**Zfp592 – Zinc finger protein 592 in Rattus norvegicus**

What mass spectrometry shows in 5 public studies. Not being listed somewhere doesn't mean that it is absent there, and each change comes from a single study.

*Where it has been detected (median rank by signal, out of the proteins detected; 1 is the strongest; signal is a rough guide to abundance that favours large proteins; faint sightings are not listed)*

• R28 cells  no. 2600 of 4200 (1 study)
• INS-1E cells  no. 5800 of 10000 (1 study)
• neurointermediate lobe of pituitary  no. 5300 of 7800 (1 study)

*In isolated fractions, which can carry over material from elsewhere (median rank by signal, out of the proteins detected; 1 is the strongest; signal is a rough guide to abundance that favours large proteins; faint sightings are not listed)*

• INS-1E cells, nucleus  no. 2000 of 9300 (1 study)

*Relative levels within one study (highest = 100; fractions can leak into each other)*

• fractions of INS-1E cells: nucleus 100, membranes 13, whole 12, cytoplasm 4

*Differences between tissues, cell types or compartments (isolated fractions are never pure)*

• nucleus vs total lysate, in Rattus norvegicus INS-1E cells: 8-fold higher (n=3)

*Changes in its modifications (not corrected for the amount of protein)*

• S1087 phosphorylation (D3ZJG8): myocardial hypertrophy and fibrosis model vs control, in rat cardiac cells in an in vitro model of myocardial hypertrophy and fibrosis: 1.9-fold higher (n=3)
• S78 phosphorylation (D3ZJG8): hyperosmotic stress vs untreated, in differentiated rat L6 myotubes: 2-fold higher (n=3)